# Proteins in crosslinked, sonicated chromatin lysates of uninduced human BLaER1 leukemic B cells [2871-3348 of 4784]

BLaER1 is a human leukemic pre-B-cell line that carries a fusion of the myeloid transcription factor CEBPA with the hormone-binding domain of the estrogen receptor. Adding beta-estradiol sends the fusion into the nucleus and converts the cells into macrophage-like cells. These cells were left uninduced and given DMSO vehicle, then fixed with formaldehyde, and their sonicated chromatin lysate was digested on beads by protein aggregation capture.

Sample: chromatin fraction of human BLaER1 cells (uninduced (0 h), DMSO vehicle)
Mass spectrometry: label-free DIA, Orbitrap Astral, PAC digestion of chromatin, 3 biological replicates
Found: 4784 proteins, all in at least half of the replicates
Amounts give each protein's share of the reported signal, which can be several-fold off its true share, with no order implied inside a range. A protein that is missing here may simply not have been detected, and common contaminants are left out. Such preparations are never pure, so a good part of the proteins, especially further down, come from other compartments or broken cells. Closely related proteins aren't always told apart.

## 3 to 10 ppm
Gene,Protein
ABCB7,"Iron-sulfur clusters transporter ABCB7, mitochondrial"
ABCC4,ATP-binding cassette sub-family C member 4
ABRAXAS2,BRISC complex subunit Abraxas 2
ACAA1,"3-ketoacyl-CoA thiolase, peroxisomal"
ADAM17,Disintegrin and metalloproteinase domain-containing protein 17
ADO,2-aminoethanethiol dioxygenase
ADPRS,ADP-ribosylhydrolase ARH3
AGK,"Acylglycerol kinase, mitochondrial"
AGPAT5,1-acyl-sn-glycerol-3-phosphate acyltransferase epsilon
AGPS,"Alkyldihydroxyacetonephosphate synthase, peroxisomal"
AKAP9,A-kinase anchor protein 9
ALDH6A1,"Methylmalonate-semialdehyde/malonate-semialdehyde dehydrogenase [acylating], mitochondrial"
ALKBH5,RNA demethylase ALKBH5
ANAPC1,Anaphase-promoting complex subunit 1
ANKFY1,Rabankyrin-5
ANKRD28,Serine/threonine-protein phosphatase 6 regulatory ankyrin repeat subunit A
APBA1,Amyloid-beta A4 precursor protein-binding family A member 1
APOO,MICOS complex subunit MIC26
ARB2A,Cotranscriptional regulator ARB2A
ARL2,ADP-ribosylation factor-like protein 2
ARMC6,Armadillo repeat-containing protein 6
ARMC8,Armadillo repeat-containing protein 8
ARRB1,Beta-arrestin-1
ATG4B,Cysteine protease ATG4B
ATP6V0A2,V-type proton ATPase 116 kDa subunit a 2
ATP6V1D,V-type proton ATPase subunit D
AZGP1,Zinc-alpha-2-glycoprotein
BABAM2,BRISC and BRCA1-A complex member 2
BAG5,BAG family molecular chaperone regulator 5
BCKDHA,"2-oxoisovalerate dehydrogenase subunit alpha, mitochondrial"
BDH1,"D-beta-hydroxybutyrate dehydrogenase, mitochondrial"
BLM,RecQ-like DNA helicase BLM
BLOC1S3,Biogenesis of lysosome-related organelles complex 1 subunit 3
BLOC1S5,Biogenesis of lysosome-related organelles complex 1 subunit 5
BRD1,Bromodomain-containing protein 1
BRD2,Bromodomain-containing protein 2
BRD8,Bromodomain-containing protein 8
BUD23,18S rRNA (guanine-N(7))-methyltransferase
CARS2,"Probable cysteine--tRNA ligase, mitochondrial"
CC2D1A,Coiled-coil and C2 domain-containing protein 1A
CCDC43,Coiled-coil domain-containing protein 43
CCDC51,Mitochondrial potassium channel
CCDC88A,Girdin
CCDC9,Coiled-coil domain-containing protein 9
CCND3,G1/S-specific cyclin-D3
CDC20,Cell division cycle protein 20 homolog
CDC26,Anaphase-promoting complex subunit CDC26
CDC27,Cell division cycle protein 27 homolog
CDC34,Ubiquitin-conjugating enzyme E2 R1
CDH2,Cadherin-2
CDK2AP1,Cyclin-dependent kinase 2-associated protein 1
CDYL,Chromodomain Y-like protein
CEBPZ,CCAAT/enhancer-binding protein zeta
CENPH,Centromere protein H
CEP43,Centrosomal protein 43
CHD1L,Chromodomain-helicase-DNA-binding protein 1-like
CHD8,Chromodomain-helicase-DNA-binding protein 8
CHEK2,Serine/threonine-protein kinase Chk2
CHMP2B,Charged multivesicular body protein 2b
CHMP7,Charged multivesicular body protein 7
CHTF18,Chromosome transmission fidelity protein 18 homolog
CIAO2A,Cytosolic iron-sulfur assembly component 2A
CKS2,Cyclin-dependent kinases regulatory subunit 2
CLEC11A,C-type lectin domain family 11 member A
CMIP,C-Maf-inducing protein
CNOT7,CCR4-NOT transcription complex subunit 7
COA7,Cytochrome c oxidase assembly factor 7
COG2,Conserved oligomeric Golgi complex subunit 2
COMMD7,COMM domain-containing protein 7
COMMD9,COMM domain-containing protein 9
COMT,Catechol O-methyltransferase
CPT2,"Carnitine O-palmitoyltransferase 2, mitochondrial"
CRCP,DNA-directed RNA polymerase III subunit RPC9
CRLF3,Cytokine receptor-like factor 3
CROCC,Rootletin
CRTAP,Cartilage-associated protein
CTSA,Lysosomal protective protein
CUEDC2,CUE domain-containing protein 2
CYB5A,Cytochrome b5
CYB5B,Cytochrome b5 type B
CYB5R1,NADH-cytochrome b5 reductase 1
DAG1,Dystroglycan 1
DCAF7,DDB1- and CUL4-associated factor 7
DCUN1D5,DCN1-like protein 5
DDHD2,Triacylglycerol hydrolase DDHD2
DEF6,Differentially expressed in FDCP 6 homolog
DHPS,Deoxyhypusine synthase
DHRS7,Dehydrogenase/reductase SDR family member 7
DHX38,Pre-mRNA-splicing factor ATP-dependent RNA helicase PRP16
DIS3L2,DIS3-like exonuclease 2
DLG3,Disks large homolog 3
DNAJC17,DnaJ homolog subfamily C member 17
DNLZ,DNL-type zinc finger protein
DNMT3A,DNA (cytosine-5)-methyltransferase 3A
DNTTIP2,Deoxynucleotidyltransferase terminal-interacting protein 2
DOCK11,Dedicator of cytokinesis protein 11
DOCK7,Dedicator of cytokinesis protein 7
DPP9,Dipeptidyl peptidase 9
DSCC1,Sister chromatid cohesion protein DCC1
DTNBP1,Dysbindin
DTX3L,E3 ubiquitin-protein ligase DTX3L
DYNC1LI2,Cytoplasmic dynein 1 light intermediate chain 2
E2F4,Transcription factor E2F4
EBP,"3-beta-hydroxysteroid-Delta(8),Delta(7)-isomerase"
EMC3,ER membrane protein complex subunit 3
EMG1,Ribosomal RNA small subunit methyltransferase NEP1
EML4,Echinoderm microtubule-associated protein-like 4
ENDOD1,Endonuclease domain-containing 1 protein
EPN1,Epsin-1
ERC1,ELKS/Rab6-interacting/CAST family member 1
ERI3,ERI1 exoribonuclease 3
ERLEC1,Endoplasmic reticulum lectin 1
ETV6,Transcription factor ETV6
EXOC1,Exocyst complex component 1
EXOC4,Exocyst complex component 4
EXOSC6,Exosome complex component MTR3
EYA3,Protein phosphatase EYA3
EZH2,Histone-lysine N-methyltransferase EZH2
FADD,FAS-associated death domain protein
FADS1,Acyl-CoA (8-3)-desaturase
FAM3C,Protein FAM3C
FANCD2,Fanconi anemia group D2 protein
FDXR,"NADPH:adrenodoxin oxidoreductase, mitochondrial"
FERMT1,Fermitin family homolog 1
FNTA,Protein farnesyltransferase/geranylgeranyltransferase type-1 subunit alpha
FOXK2,Forkhead box protein K2
FRYL,Protein furry homolog-like
FXN,"Frataxin, mitochondrial"
FXR2,RNA-binding protein FXR2
GATD1,Glutamine amidotransferase-like class 1 domain-containing protein 1
GBF1,Golgi-specific brefeldin A-resistance guanine nucleotide exchange factor 1
GCLM,Glutamate--cysteine ligase regulatory subunit
GLMN,Glomulin
GMNN,Geminin
GNL3L,Guanine nucleotide-binding protein-like 3-like protein
GNPAT,Dihydroxyacetone phosphate acyltransferase
GOLGA2,Golgin subfamily A member 2
GOSR2,Golgi SNAP receptor complex member 2
GPATCH11,G patch domain-containing protein 11
GPD2,"Glycerol-3-phosphate dehydrogenase, mitochondrial"
GPHN,Gephyrin
GRAP,GRB2-related adapter protein
GRID2IP,Delphilin
GRK6,G protein-coupled receptor kinase 6
GTF3C3,General transcription factor 3C polypeptide 3
HAUS3,HAUS augmin-like complex subunit 3
HAUS6,HAUS augmin-like complex subunit 6
HAX1,HCLS1-associated protein X-1
HDAC5,Histone deacetylase 5
HDDC2,5'-deoxynucleotidase HDDC2
HEATR3,HEAT repeat-containing protein 3
HERC4,Probable E3 ubiquitin-protein ligase HERC4
HEXB,Beta-hexosaminidase subunit beta
HLA-DPB1,"HLA class II histocompatibility antigen, DP beta 1 chain"
HLTF,Helicase-like transcription factor
HM13,Signal peptide peptidase
HMBOX1,Homeobox-containing protein 1
HOMER3,Homer protein homolog 3
HPDL,4-hydroxyphenylpyruvate dioxygenase-like protein
HPS6,BLOC-2 complex member HPS6
HS1BP3,HCLS1-binding protein 3
HSD17B11,Estradiol 17-beta-dehydrogenase 11
HSDL2,Hydroxysteroid dehydrogenase-like protein 2
HSF1,Heat shock factor protein 1
IFT27,Intraflagellar transport protein 27 homolog
INCENP,Inner centromere protein
INSR,Insulin receptor
INTS10,Integrator complex subunit 10
IQSEC1,IQ motif and SEC7 domain-containing protein 1
ISCA2,"Iron-sulfur cluster assembly 2 homolog, mitochondrial"
ISOC2,Isochorismatase domain-containing protein 2
ITCH,E3 ubiquitin-protein ligase Itchy homolog
ITGA5,Integrin alpha-5
ITM2B,Integral membrane protein 2B
ITSN2,Intersectin-2
IVD,"Isovaleryl-CoA dehydrogenase, mitochondrial"
KAT6A,Histone acetyltransferase KAT6A
KMT2D,Histone-lysine N-methyltransferase 2D
KPNA4,Importin subunit alpha-3
LDAH,Lipid droplet-associated hydrolase
LDB1,LIM domain-binding protein 1
LEMD3,Inner nuclear membrane protein Man1
LIMA1,LIM domain and actin-binding protein 1
LMAN2,Vesicular integral-membrane protein VIP36
LNPEP,Leucyl-cystinyl aminopeptidase
LNPK,Endoplasmic reticulum junction formation protein lunapark
LRSAM1,E3 ubiquitin-protein ligase LRSAM1
LSS,Lanosterol synthase
LUZP1,Leucine zipper protein 1
LYAR,Cell growth-regulating nucleolar protein
LYRM4,LYR motif-containing protein 4
MAIP1,"m-AAA protease-interacting protein 1, mitochondrial"
MAP2K2,Dual specificity mitogen-activated protein kinase kinase 2
MAP3K1,Mitogen-activated protein kinase kinase kinase 1
MAPK3,Mitogen-activated protein kinase 3
MARCHF5,E3 ubiquitin-protein ligase MARCHF5
MAU2,MAU2 chromatid cohesion factor homolog
MBNL3,Muscleblind-like protein 3
MCAT,"Malonyl-CoA-acyl carrier protein transacylase, mitochondrial"
MCCC2,"Methylcrotonoyl-CoA carboxylase beta chain, mitochondrial"
MCM10,Protein MCM10 homolog
MCRS1,Microspherule protein 1
MCU,"Calcium uniporter protein, mitochondrial"
MDN1,Midasin
MED15,Mediator of RNA polymerase II transcription subunit 15
MED20,Mediator of RNA polymerase II transcription subunit 20
MED24,Mediator of RNA polymerase II transcription subunit 24
MED27,Mediator of RNA polymerase II transcription subunit 27
MED28,Mediator of RNA polymerase II transcription subunit 28
METTL13,eEF1A lysine and N-terminal methyltransferase
METTL9,Protein-L-histidine N-pros-methyltransferase
MEX3D,RNA-binding protein MEX3D
MFF,Mitochondrial fission factor
MGAT5,"Alpha-1,6-mannosylglycoprotein 6-beta-N-acetylglucosaminyltransferase A"
MIEN1,Migration and invasion enhancer 1
MORC2,ATPase MORC2
MRM3,"rRNA methyltransferase 3, mitochondrial"
MRPL2,Large ribosomal subunit protein uL2m
MRPL45,Large ribosomal subunit protein mL45
MRPS15,Small ribosomal subunit protein uS15m
MTMR9,Myotubularin-related protein 9
MTX2,Metaxin-2
MYB,Transcriptional activator Myb
MYC,Myc proto-oncogene protein
MYCBP2,E3 ubiquitin-protein ligase MYCBP2
MYG1,MYG1 exonuclease
MYO9B,Unconventional myosin-IXb
NAA20,N-alpha-acetyltransferase 20
NAE1,NEDD8-activating enzyme E1 regulatory subunit
NAPRT,Nicotinate phosphoribosyltransferase
NAV1,Neuron navigator 1
NCF4,Neutrophil cytosol factor 4
NCK1,SH2/SH3 adapter protein NCK1
NCOA6,Nuclear receptor coactivator 6
NCSTN,Nicastrin
NDUFA3,NADH dehydrogenase [ubiquinone] 1 alpha subcomplex subunit 3
NDUFB1,NADH dehydrogenase [ubiquinone] 1 beta subcomplex subunit 1
NEK7,Serine/threonine-protein kinase Nek7
NGLY1,Peptide-N(4)-(N-acetyl-beta-glucosaminyl)asparagine amidase
NHLRC2,NHL repeat-containing protein 2
NMI,N-myc-interactor
NOL8,Nucleolar protein 8
NR3C1,Glucocorticoid receptor
NRAS,GTPase NRas
NRBF2,Nuclear receptor-binding factor 2
NSMCE2,E3 SUMO-protein ligase NSE2
NTMT1,N-terminal Xaa-Pro-Lys N-methyltransferase 1
NUB1,NEDD8 ultimate buster 1
NUCB1,Nucleobindin-1
NUDCD3,NudC domain-containing protein 3
NUDT19,Acyl-coenzyme A diphosphatase NUDT19
NUDT3,Diphosphoinositol polyphosphate phosphohydrolase 1
NUP188,Nucleoporin NUP188
OBI1,ORC ubiquitin ligase 1
OSBPL9,Oxysterol-binding protein-related protein 9
PAAF1,Proteasomal ATPase-associated factor 1
PAK1IP1,p21-activated protein kinase-interacting protein 1
PALM,Paralemmin-1
PARD3,Partitioning defective 3 homolog
PATL1,Protein PAT1 homolog 1
PAWR,PRKC apoptosis WT1 regulator protein
PAXIP1,PAX-interacting protein 1
PBX1,Pre-B-cell leukemia transcription factor 1
PDXK,Pyridoxal kinase
PDXP,Chronophin
PELO,Protein pelota homolog
PEX19,Peroxisomal biogenesis factor 19
PHF23,PHD finger protein 23
PHIP,PH-interacting protein
PHPT1,14 kDa phosphohistidine phosphatase
PIAS1,E3 SUMO-protein ligase PIAS1
PITHD1,PITH domain-containing protein 1
PLCB3,"1-phosphatidylinositol 4,5-bisphosphate phosphodiesterase beta-3"
PLEK,Pleckstrin
PLK1,Serine/threonine-protein kinase PLK1
PLOD3,Multifunctional procollagen lysine hydroxylase and glycosyltransferase LH3
PML,Protein PML
PMVK,Phosphomevalonate kinase
PNKP,Bifunctional polynucleotide phosphatase/kinase
POGLUT2,Protein O-glucosyltransferase 2
POLR1A,DNA-directed RNA polymerase I subunit RPA1
POLR1B,DNA-directed RNA polymerase I subunit RPA2
POLR1E,DNA-directed RNA polymerase I subunit RPA49
POLR2D,DNA-directed RNA polymerase II subunit RPB4
POLR3C,DNA-directed RNA polymerase III subunit RPC3
POLR3E,DNA-directed RNA polymerase III subunit RPC5
POM121C,Nuclear envelope pore membrane protein POM 121C
POP4,Ribonuclease P protein subunit p29
POU2F1,"POU domain, class 2, transcription factor 1"
PPFIA1,Liprin-alpha-1
PPIL2,RING-type E3 ubiquitin-protein ligase PPIL2
PPIP5K2,Inositol hexakisphosphate and diphosphoinositol-pentakisphosphate kinase 2
PPM1A,Protein phosphatase 1A
PPM1F,Protein phosphatase 1F
PPP1R11,E3 ubiquitin-protein ligase PPP1R11
PPP1R9B,Neurabin-2
PPP4R3B,Serine/threonine-protein phosphatase 4 regulatory subunit 3B
PPP6R1,Serine/threonine-protein phosphatase 6 regulatory subunit 1
PPWD1,Peptidylprolyl isomerase domain and WD repeat-containing protein 1
PRPF38A,Pre-mRNA-splicing factor 38A
PRPF39,Pre-mRNA-processing factor 39
PRPSAP1,Phosphoribosyl pyrophosphate synthase-associated protein 1
PRXL2A,Peroxiredoxin-like 2A
PSME4,Proteasome activator complex subunit 4
PSMF1,Proteasome inhibitor PI31 subunit
PTBP2,Polypyrimidine tract-binding protein 2
PTPN7,Tyrosine-protein phosphatase non-receptor type 7
PTPN9,Tyrosine-protein phosphatase non-receptor type 9
PWP2,Periodic tryptophan protein 2 homolog
PXDN,Peroxidasin homolog
QTRT2,Queuine tRNA-ribosyltransferase accessory subunit 2
RAB1B,Ras-related protein Rab-1B
RAB27A,Ras-related protein Rab-27A
RAB5B,Ras-related protein Rab-5B
RAB9A,Ras-related protein Rab-9A
RABEP2,Rab GTPase-binding effector protein 2
RABGAP1,Rab GTPase-activating protein 1
RACGAP1,Rac GTPase-activating protein 1
RALGAPB,Ral GTPase-activating protein subunit beta
RAMAC,RNA guanine-N7 methyltransferase activating subunit
RANBP6,Ran-binding protein 6
RAP2B,Ras-related protein Rap-2b
RBBP6,E3 ubiquitin-protein ligase RBBP6
RBM12B,RNA-binding protein 12B
RBM27,RNA-binding protein 27
RBM28,RNA-binding protein 28
RBM33,RNA-binding protein 33
RBM34,RNA-binding protein 34
RBM6,RNA-binding protein 6
RBMXL1,"RNA binding motif protein, X-linked-like-1"
RCL1,RNA 3'-terminal phosphate cyclase-like protein
REEP5,Receptor expression-enhancing protein 5
RELCH,RAB11-binding protein RELCH
REXO2,"Oligoribonuclease, mitochondrial"
RFX1,MHC class II regulatory factor RFX1
RGS10,Regulator of G-protein signaling 10
RHOT1,Mitochondrial Rho GTPase 1
RIOK1,Serine/threonine-protein kinase RIO1
RIOK2,Serine/threonine-protein kinase RIO2
RMDN3,Regulator of microtubule dynamics protein 3
RNF214,RING finger protein 214
ROBO1,Roundabout homolog 1
RP2,Protein XRP2
RPS6KA3,Ribosomal protein S6 kinase alpha-3
RPS6KB1,Ribosomal protein S6 kinase beta-1
RRAGA,Ras-related GTP-binding protein A
RRAGC,Ras-related GTP-binding protein C
RRP1,Ribosomal RNA processing protein 1 homolog A
RRP15,RRP15-like protein
RSBN1L,Lysine-specific demethylase RSBN1L
RUFY1,RUN and FYVE domain-containing protein 1
RXRB,Retinoic acid receptor RXR-beta
SAAL1,Protein SAAL1
SCOC,Short coiled-coil protein
SCYL1,N-terminal kinase-like protein
SDF2L1,Stromal cell-derived factor 2-like protein 1
SEL1L,Protein sel-1 homolog 1
SERF2,Small EDRK-rich factor 2
SERPINB8,Serpin B8
SFXN1,Sideroflexin-1
SHC1,SHC-transforming protein 1
SIPA1,Signal-induced proliferation-associated protein 1
SKP2,S-phase kinase-associated protein 2
SLAMF1,Signaling lymphocytic activation molecule
SLC25A13,"Electrogenic aspartate/glutamate antiporter SLC25A13, mitochondrial"
SLC38A1,Sodium-coupled neutral amino acid symporter 1
SLC43A3,Equilibrative nucleobase transporter 1
SLC44A1,Choline transporter-like protein 1
SLMAP,Sarcolemmal membrane-associated protein
SMAD3,Mothers against decapentaplegic homolog 3
SMAD4,Mothers against decapentaplegic homolog 4
SMAD5,Mothers against decapentaplegic homolog 5
SMN1,Survival motor neuron protein
SMPD4,Sphingomyelin phosphodiesterase 4
SNX18,Sorting nexin-18
SNX4,Sorting nexin-4
SPAG9,C-Jun-amino-terminal kinase-interacting protein 4
SQLE,Squalene monooxygenase
SQSTM1,Sequestosome-1
SRC,Proto-oncogene tyrosine-protein kinase Src
SREK1,Splicing regulatory glutamine/lysine-rich protein 1
SRGAP2,SLIT-ROBO Rho GTPase-activating protein 2
SSU72,RNA polymerase II subunit A C-terminal domain phosphatase SSU72
STAG1,Cohesin subunit SA-1
STAT2,Signal transducer and activator of transcription 2
STUB1,E3 ubiquitin-protein ligase CHIP
STXBP2,Syntaxin-binding protein 2
SUDS3,Sin3 histone deacetylase corepressor complex component SDS3
SUGP1,SURP and G-patch domain-containing protein 1
SUN1,SUN domain-containing protein 1
SYAP1,Synapse-associated protein 1
SYNGR2,Synaptogyrin-2
SYVN1,E3 ubiquitin-protein ligase synoviolin
SZRD1,SUZ RNA-binding domain-containing
TAF10,Transcription initiation factor TFIID subunit 10
TAF2,Transcription initiation factor TFIID subunit 2
TARS2,"Threonine--tRNA ligase, mitochondrial"
TBC1D9B,TBC1 domain family member 9B
TBCC,Tubulin-specific chaperone C
TBCE,Tubulin-specific chaperone E
TBL2,Transducin beta-like protein 2
TBP,TATA-box-binding protein
TCAF1,TRPM8 channel-associated factor 1
TCF12,Transcription factor 12
TCF20,Transcription factor 20
TFAP4,Transcription factor AP-4
TFDP1,Transcription factor Dp-1
THAP11,THAP domain-containing protein 11
THOP1,Thimet oligopeptidase
TLE1,Transducin-like enhancer protein 1
TMED4,Transmembrane emp24 domain-containing protein 4
TMEM160,Transmembrane protein 160
TMEM201,Transmembrane protein 201
TMX2,Thioredoxin-related transmembrane protein 2
TOE1,Target of EGR1 protein 1
TOLLIP,Toll-interacting protein
TOX4,TOX high mobility group box family member 4
TPP1,Tripeptidyl-peptidase 1
TRABD,TraB domain-containing protein
TRAPPC1,Trafficking protein particle complex subunit 1
TRAPPC12,Trafficking protein particle complex subunit 12
TRAPPC4,Trafficking protein particle complex subunit 4
TRIM24,Transcription intermediary factor 1-alpha
TRIM26,Tripartite motif-containing protein 26
TRIM56,E3 ubiquitin-protein ligase TRIM56
TRIP11,Thyroid receptor-interacting protein 11
TRMT1L,tRNA (guanine(27)-N(2))-dimethyltransferase
TRMT61A,tRNA (adenine(58)-N(1))-methyltransferase catalytic subunit TRMT61A
TRUB1,Pseudouridylate synthase TRUB1
TSSC4,U5 small nuclear ribonucleoprotein TSSC4
TSTD1,Thiosulfate:glutathione sulfurtransferase
TUBGCP3,Gamma-tubulin complex component 3
TUT7,Terminal uridylyltransferase 7
TWNK,Twinkle mtDNA helicase
TXLNG,Gamma-taxilin
UAP1,UDP-N-acetylhexosamine pyrophosphorylase
UBA3,NEDD8-activating enzyme E1 catalytic subunit
UBA7,Ubiquitin-like modifier-activating enzyme 7
UBE2J1,Ubiquitin-conjugating enzyme E2 J1
UBE2L6,Ubiquitin/ISG15-conjugating enzyme E2 L6
UBFD1,Ubiquitin domain-containing protein UBFD1
UBXN4,UBX domain-containing protein 4
UGT3A2,UDP-glucuronosyltransferase 3A2
UHRF2,E3 ubiquitin-protein ligase UHRF2
UQCRH,"Cytochrome b-c1 complex subunit 6, mitochondrial"
URI1,Unconventional prefoldin RPB5 interactor 1
USP13,Ubiquitin carboxyl-terminal hydrolase 13
USP4,Ubiquitin carboxyl-terminal hydrolase 4
UTP11,Probable U3 small nucleolar RNA-associated protein 11
UTP15,U3 small nucleolar RNA-associated protein 15 homolog
VAMP2,Vesicle-associated membrane protein 2
VIPAS39,Spermatogenesis-defective protein 39 homolog
VPREB1,Immunoglobulin iota chain
VPS13A,Intermembrane lipid transfer protein VPS13A
VPS16,Vacuolar protein sorting-associated protein 16 homolog
VPS18,Vacuolar protein sorting-associated protein 18 homolog
VPS41,Vacuolar protein sorting-associated protein 41 homolog
WASHC2C,WASH complex subunit 2C
WASHC3,WASH complex subunit 3
WASHC4,WASH complex subunit 4
WDR37,WD repeat-containing protein 37
WDR4,tRNA (guanine-N(7)-)-methyltransferase non-catalytic subunit WDR4
WDR46,WD repeat-containing protein 46
WDR6,tRNA (34-2'-O)-methyltransferase regulator WDR6
WDR91,WD repeat-containing protein 91
WIPI2,WD repeat domain phosphoinositide-interacting protein 2
XPNPEP1,Xaa-Pro aminopeptidase 1
XRN1,5'-3' exoribonuclease 1
YLPM1,YLP motif-containing protein 1
ZC3H13,Zinc finger CCCH domain-containing protein 13
ZC3H7B,Zinc finger CCCH domain-containing protein 7B
ZC3HC1,Zinc finger C3HC-type protein 1
ZCCHC8,Zinc finger CCHC domain-containing protein 8
ZMYM2,Zinc finger MYM-type protein 2
ZNF148,Zinc finger protein 148
ZNF280C,Zinc finger protein 280C
ZNF579,Zinc finger protein 579
ZNF830,Zinc finger protein 830